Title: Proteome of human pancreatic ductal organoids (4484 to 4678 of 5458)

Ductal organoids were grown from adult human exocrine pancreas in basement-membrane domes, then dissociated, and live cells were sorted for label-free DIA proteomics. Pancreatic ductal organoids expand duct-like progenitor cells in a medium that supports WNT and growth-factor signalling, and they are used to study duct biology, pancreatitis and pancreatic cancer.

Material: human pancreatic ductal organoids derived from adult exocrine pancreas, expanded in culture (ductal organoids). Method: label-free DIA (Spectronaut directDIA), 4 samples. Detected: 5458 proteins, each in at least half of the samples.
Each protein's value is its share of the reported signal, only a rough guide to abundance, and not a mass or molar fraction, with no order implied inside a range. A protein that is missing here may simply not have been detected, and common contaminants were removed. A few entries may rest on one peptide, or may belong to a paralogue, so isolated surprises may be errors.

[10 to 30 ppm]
ABCD1
ACAP2
ACYP2
AHCYL2
AK6
AKTIP
AQR
ARAF
ARHGAP35
ARHGAP5
ASPHD2
ATG4C
BAD
BLOC1S6
BNIP3L
BRD2
BTAF1
C4orf33
CASP6
CAVIN1
CC2D1B
CCDC186
CDC34
CDS2
CEMIP
CFAP298
CMTR1
COMMD9
CRB3
CRNKL1
DCAF1
DDR1
DDX10
DDX19A
DDX19B
DDX55
DHPS
DHX57
DIAPH2
DIDO1
DIP2B
ELP6
ERAP2
ERC1
FAM234A
FAM98C
FARP1
FHIP1A
FHIP2B
FHOD1
FKBP7
FNTB
GABPA
GALNS
GALT
GCHFR
GDAP2
GEMIN4
GRB7
GTF3C5
GTPBP1
GTPBP6
HAAO
HDAC2
HMGN3
HPDL
IFI35
IFIT5
IFT25
IMPACT
INTS14
INTS5
INTS7
ITCH
KCNK1
KIF1A
KIF1B
LARP1B
LARP4
LRP10
LTN1
MALSU1
MAN2B1
MFSD1
MID1IP1
MISP3
MPHOSPH6
MSRA
MTHFR
MTR
NCOR1
NFIA
NFXL1
NLE1
NME6
NOL10
NOL4
NOP53
NT5C3A
OPLAH
ORC5
OS9
OSBPL9
PACS1
PALD1
PALM3
PALS1
PARG
PBRM1
PCLO
PDE5A
PDPR
PHF3
PHLDB1
PI4K2B
PIK3C2A
PLEKHA1
POGLUT1
PPIP5K2
PPM1L
PPP1R21
PPP2R1B
PPP2R5C
PRIM2
PRMT3
PRUNE1
PSEN1
PTCD1
PTPRK
PYCR3
RABGEF1
RAE1
RANBP6
RBFA
RBM27
RBM33
RBMX2
RHOT1
RIMOC1
RMC1
RNF114
RPRD2
RSRC2
SBNO1
SDAD1
SDR16C5
SEC61A2
SERINC1
SFXN2
SGSH
SIPA1L1
SIRT3
SMAD5
SMARCC1
SMIM11
SRCAP
SRR
STK10
STRN4
STX10
STXBP6
SYF2
TACC1
TAPT1
TASOR
TBC1D10A
TEX2
TM7SF2
TMED8
TMEM164
TMEM223
TMF1
TNS3
TOMM7
TP53RK
TRAPPC6B
TRAPPC9
TXLNG
UBR3
UBR5
UNC13B
UPF2
URI1
USP19
UTP20
VAMP7
VARS2
WASHC2A
XPO4
YIF1B
ZFAND2B
ZFPM1
ZKSCAN1
ZNF622
ZWILCH